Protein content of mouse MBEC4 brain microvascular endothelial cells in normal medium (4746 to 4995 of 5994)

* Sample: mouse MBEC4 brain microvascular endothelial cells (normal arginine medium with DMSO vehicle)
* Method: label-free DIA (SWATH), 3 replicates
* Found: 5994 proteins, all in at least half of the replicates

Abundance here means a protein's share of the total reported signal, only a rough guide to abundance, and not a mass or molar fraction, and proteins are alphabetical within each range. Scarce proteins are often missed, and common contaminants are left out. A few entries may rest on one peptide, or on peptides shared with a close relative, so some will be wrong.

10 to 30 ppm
Phosphatidylserine lipase ABHD16A (Abhd16a); Malonate--CoA ligase ACSF3, mitochondrial (Acsf3); tRNA-specific adenosine deaminase 1 (Adat1); 1-acyl-sn-glycerol-3-phosphate acyltransferase epsilon (Agpat5); Alpha-ketoglutarate-dependent dioxygenase alkB homolog 3 (Alkbh3); Protein angel homolog 2 (Angel2); Ankyrin repeat domain-containing protein 13A (Ankrd13a); Serine/threonine-protein phosphatase 6 regulatory ankyrin repeat subunit A (Ankrd28); DCC-interacting protein 13-beta (Appl2); Rho GTPase-activating protein 18 (Arhgap18); AT-rich interactive domain-containing protein 2 (Arid2); Protein ARK2N (Ark2n).
ATPase family AAA domain-containing protein 5 (Atad5); Cyclic AMP-dependent transcription factor ATF-6 beta (Atf6b); Autophagy-related protein 2 homolog A (Atg2a); Plasma membrane calcium-transporting ATPase 4 (Atp2b4); ATP synthase mitochondrial F1 complex assembly factor 2 (Atpaf2); Cell death regulator Aven (Aven); Advillin (Avil); Breast cancer anti-estrogen resistance protein 1 (Bcar1); Baculoviral IAP repeat-containing protein 5 (Birc5); BLOC-1-related complex subunit 5 (Borcs5); Bromodomain-containing protein 8 (Brd8); Fanconi anemia group J protein homolog (Brip1).
BUD13 homolog (Bud13); Complement C3 (C3); Probable cysteine--tRNA ligase, mitochondrial (Cars2); Caspase-9 (Casp9); E3 ubiquitin-protein ligase Hakai (Cbll1); Coiled-coil domain-containing protein 102A (Ccdc102a); CCN family member 1 (Ccn1); Cyclin-C (Ccnc); CD151 antigen (Cd151); Cdc42 effector protein 4 (Cdc42ep4); Cell division control protein 45 homolog (Cdc45); Cell division cycle-associated protein 3 (Cdca3).
CDK5 regulatory subunit-associated protein 2 (Cdk5rap2); Centromere protein P (Cenpp); Putative glutathione-specific gamma-glutamylcyclotransferase 2 (Chac2); H(+)/Cl(-) exchange transporter 5 (Clcn5); Nuclear envelope phosphatase-regulatory subunit 1 (Cnep1r1); Consortin (Cnst); COMM domain-containing protein 6 (Commd6); Catechol O-methyltransferase domain-containing protein 1 (Comtd1); Coordinator of PRMT5 and differentiation stimulator (Coprs); Cytochrome c oxidase assembly protein COX20, mitochondrial (Cox20); Complexin-2 (Cplx2/Cplx1); Cytokine receptor-like factor 3 (Crlf3).
CREB-regulated transcription coactivator 1 (Crtc1); CREB-regulated transcription coactivator 2 (Crtc2); Cystatin-C (Cst3); Carboxy-terminal domain RNA polymerase II polypeptide A small phosphatase 1 (Ctdsp1); CBP80/20-dependent translation initiation factor (Ctif); CUE domain-containing protein 2 (Cuedc2); Copper homeostasis protein cutC homolog (Cutc); Disheveled-associated activator of morphogenesis 1 (Daam1); L-xylulose reductase (Dcxr); DENN domain-containing protein 2B (Dennd2b); DENN domain-containing protein 5B (Dennd5b); DNA fragmentation factor subunit alpha (Dffa).
Putative ATP-dependent RNA helicase DHX57 (Dhx57); DIS3-like exonuclease 2 (Dis3l2); Protein kintoun (Dnaaf2); Dedicator of cytokinesis protein 5 (Dock5); 2-(3-amino-3-carboxypropyl)histidine synthase subunit 2 (Dph2); tRNA-dihydrouridine(20) synthase [NAD(P)+]-like (Dus2); Dysferlin (Dysf); Transcription factor E2F7 (E2f7); Protein ecdysoneless homolog (Ecd); EEF1A lysine methyltransferase 2 (Eef1akmt2); Eukaryotic elongation factor 2 kinase (Eef2k); EH domain-binding protein 1 (Ehbp1).
EH domain-binding protein 1-like protein 1 (Ehbp1l1); ETS-related transcription factor Elf-2 (Elf2); Echinoderm microtubule-associated protein-like 2 (Eml2); Endonuclease domain-containing 1 protein (Endod1); 40-kDa huntingtin-associated protein (F8a1); Oxaloacetate tautomerase FAHD1, mitochondrial (Fahd1); Constitutive coactivator of PPAR-gamma-like protein 2 (Fam120c); F-box/LRR-repeat protein 8 (Fbxl8); rRNA-processing protein FCF1 homolog (Fcf1); Tyrosine-protein kinase Fes/Fps (Fes/Fer); Fos-related antigen 2 (Fosl2); Forkhead box protein K2 (Foxk2).
FERM domain-containing protein 6 (Frmd6); Fibroblast growth factor receptor substrate 2 (Frs2); Tissue alpha-L-fucosidase (Fuca1); FUN14 domain-containing protein 1 (Fundc1); GRIP and coiled-coil domain-containing protein 1 (Gcc1); Intron Large complex component GCFC2 (Gcfc2); Gem-associated protein 6 (Gemin6); Glucose-induced degradation protein 8 homolog (Gid8); Protein GOLM2 (Golm2); Genetic suppressor element 1 (Gse1); General transcription factor 3C polypeptide 2 (Gtf3c2); GTP-binding protein 2 (Gtpbp2).
Glucoside xylosyltransferase 1 (Gxylt1); HAUS augmin-like complex subunit 2 (Haus2); Haloacid dehalogenase-like hydrolase domain-containing 5 (Hdhd5); Hexosaminidase D (Hexd); Protein Hook homolog 2 (Hook2); Basement membrane-specific heparan sulfate proteoglycan core protein (Hspg2); IgE-binding protein (Iap); Insulin-like growth factor 1 receptor (Igf1r); NF-kappa-B essential modulator (Ikbkg); Chromatin-remodeling ATPase INO80 (Ino80); Type II inositol 1,4,5-trisphosphate 5-phosphatase (Inpp5b); Insulin receptor (Insr).
Integrator complex subunit 6 (Ints6); Iron-sulfur cluster assembly 1 homolog, mitochondrial (Isca1); Iron-sulfur cluster assembly 2 homolog, mitochondrial (Isca2); Interferon-stimulated 20 kDa exonuclease-like 2 (Isg20l2); Integral membrane protein 2B (Itm2b); Protein ITPRID2 (Itprid2); Protein Jade-3 (Jade3); Voltage-gated potassium channel subunit beta-2 (Kcnab2); KH homology domain-containing protein 4 (Khdc4); Kinase D-interacting substrate 220 (Kidins220); Krueppel-like factor 16 (Klf16); Small kinetochore-associated protein (Knstrn).
EKC/KEOPS complex subunit Lage3 (Lage3); Low density lipoprotein receptor adapter protein 1 (Ldlrap1); Lipoyl synthase, mitochondrial (Lias); LIX1-like protein (Lix1l); E3 ubiquitin-protein transferase MAEA (Maea); Lysosomal alpha-mannosidase (Man2b1); Mitogen-activated protein kinase kinase kinase kinase 4 (Map4k4); Meiosis regulator and mRNA stability factor 1 (Marf1); Calcium uniporter regulatory subunit MCUb, mitochondrial (Mcub); Mediator of RNA polymerase II transcription subunit 21 (Med21); Methionine aminopeptidase 1D, mitochondrial (Metap1d); N(6)-adenosine-methyltransferase non-catalytic subunit METTL14 (Mettl14).
Mitofusin-1 (Mfn1); Mesoderm induction early response protein 1 (Mier1); Muskelin (Mkln1); DNA mismatch repair protein Mlh1 (Mlh1); Protein MMS22-like (Mms22l); Small ribosomal subunit protein uS14m (Mrps14); Myotubularin (Mtm1); Myotubularin-related protein 10 (Mtmr10); Mitochondrial transcription rescue factor 1 (Mtres1); Peptide chain release factor 1-like, mitochondrial (Mtrf1l); E3 ubiquitin-protein ligase MYCBP2 (Mycbp2); NEDD4-binding protein 1 (N4bp1).
H/ACA ribonucleoprotein complex non-core subunit NAF1 (Naf1); N-acetylglucosamine-1-phosphodiester alpha-N-acetylglucosaminidase (Nagpa); NADH dehydrogenase [ubiquinone] 1 alpha subcomplex assembly factor 4 (Ndufaf4); Nuclear factor related to kappa-B-binding protein (Nfrkb); Deaminated glutathione amidase (Nit1); Nicotinamide/nicotinic acid mononucleotide adenylyltransferase 1 (Nmnat1); E3 SUMO-protein ligase NSE2 (Nsmce2); Protein N-terminal asparagine amidohydrolase (Ntan1); NAD-capped RNA hydrolase NUDT12 (Nudt12); Nucleoporin NUP42 (Nup42); 2-oxoglutarate and iron-dependent oxygenase domain-containing protein 3 (Ogfod3); Oxysterol-binding protein-related protein 10 (Osbpl10).
Protein OSCP1 (Oscp1); Proton-activated chloride channel (Pacc1); Protein mono-ADP-ribosyltransferase PARP4 (Parp4); Polyhomeotic-like protein 3 (Phc3); Phosphatidylinositol 4,5-bisphosphate 3-kinase catalytic subunit beta isoform (Pik3cb); Perilipin-2 (Plin2); Protein O-glucosyltransferase 3 (Poglut3); DNA-directed RNA polymerase I subunit RPA49 (Polr1e); DNA-directed RNA polymerase subunit (Polr3a); Pre-mRNA-processing factor 39 (Prpf39); Proline-rich protein 14 (Prr14); Presenilin-1 (Psen1/Psen2).
Gamma-secretase subunit PEN-2 (Psenen); Proline/serine-rich coiled-coil protein 1 (Psrc1); Prostaglandin E synthase 2 (Ptges2); Protein tyrosine phosphatase type IVA 2 (Ptp4a2); Probable peptidyl-tRNA hydrolase (Ptrh1); Pseudouridylate synthase PUS7L (Pus7l); Peroxidasin homolog (Pxdn); Uncharacterized protein C4orf36 homolog (Q9DAA3); Ras-related protein Rab-28 (Rab28); Ras-related protein Rab-6B (Rab6b); Cell cycle checkpoint control protein RAD9A (Rad9a); Retinoic acid early-inducible protein 1-gamma (Raet1c).
Ras GTPase-activating protein 2 (Rasa2); RNA-binding motif, single-stranded-interacting protein 3 (Rbms3); Roquin-1 (Rc3h1); CAAX prenyl protease 2 (Rce1); Regulator of MON1-CCZ1 complex (Rmc1); E3 ubiquitin-protein ligase RMND5A (Rmnd5a); Ribonuclease kappa (Rnasek); mRNA-capping enzyme (Rngtt); Arginine/serine-rich coiled-coil protein 2 (Rsrc2); Protein Smaug homolog 1 (Samd4a); Spindle assembly abnormal protein 6 homolog (Sass6); Signal peptidase complex catalytic subunit SEC11C (Sec11c).
SAGA-associated factor 29 (Sgf29); Small glutamine-rich tetratricopeptide repeat-containing protein beta (Sgtb); SH3 and PX domain-containing protein 2A (Sh3pxd2a); Mitochondrial ornithine transporter 1 (Slc25a15); Solute carrier family 25 member 16 (Slc25a16); Mitochondrial outer membrane protein SLC25A46 (Slc25a46); Sarcolemmal membrane-associated protein (Slmap); Guanine nucleotide exchange protein SMCR8 (Smcr8); Small integral membrane protein 11 (Smim11); Sorting nexin-11 (Snx11); Son of sevenless homolog 1 (Sos1); Sperm-associated antigen 5 (Spag5).
28S rRNA (uridine-N(3))-methyltransferase (Spout1); CMP-N-acetylneuraminate-beta-galactosamide-alpha-2,3-sialyltransferase 2 (St3gal2); Starch-binding domain-containing protein 1 (Stbd1); STEAP1 protein (Steap1); Synaptotagmin-4 (Syt4); Transforming acidic coiled-coil-containing protein 2 (Tacc2); Transcriptional adaptor 2B (Tada2b); TAF5-like RNA polymerase II p300/CBP-associated factor-associated factor 65 kDa subunit 5L (Taf5l); Transcription initiation factor TFIID subunit 8 (Taf8); Transport and Golgi organization 2 homolog (Tango2); TBC1 domain family member 25 (Tbc1d25); Tudor and KH domain-containing protein (Tdrkh).
Telomere length regulation protein TEL2 homolog (Telo2); Telomeric repeat-binding factor 2 (Terf2); THAP domain-containing protein 11 (Thap11); Transmembrane 7 superfamily member 3 (Tm7sf3); Transmembrane 9 superfamily member 1 (Tm9sf1); Transmembrane protein 120A (Tmem120a); Transmembrane protein 192 (Tmem192); Transmembrane protein with metallophosphoesterase domain (Tmppe); Tonsoku-like protein (Tonsl); DNA topoisomerase 2-binding protein 1 (Topbp1); Transcription intermediary factor 1-alpha (Trim24); Mitochondrial tRNA-specific 2-thiouridylase 1 (Trmu).
Pseudouridylate synthase TRUB1 (Trub1); TSC22 domain family protein 2 (Tsc22d2); tRNA-splicing endonuclease subunit Sen54 (Tsen54); Tetratricopeptide repeat protein 28 (Ttc28); TELO2-interacting protein 2 (Tti2); tRNA wybutosine-synthesizing protein 5 (Tyw5); Ubiquitin-associated domain-containing protein 1 (Ubac1); Ubiquinol-cytochrome c reductase complex assembly factor 1 (Uqcc1); Vesicle transport protein USE1 (Use1); Protein UXT (Uxt); Vacuolar protein sorting-associated protein 33B (Vps33b); Tryptophan--tRNA ligase, mitochondrial (Wars2).
WD repeat and FYVE domain-containing protein 1 (Wdfy1); WD repeat-containing protein 62 (Wdr62); Xaa-Pro aminopeptidase 3 (Xpnpep3); Xyloside xylosyltransferase 1 (Xxylt1); Protein yippee-like 5 (Ypel5); Zinc finger protein 871 (Zfp871); Zinc finger FYVE domain-containing protein 1 (Zfyve1); Abscission/NoCut checkpoint regulator (Zfyve19); Zinc finger CCCH-type with G patch domain-containing protein (Zgpat); Protein zyg-11 homolog B (Zyg11b).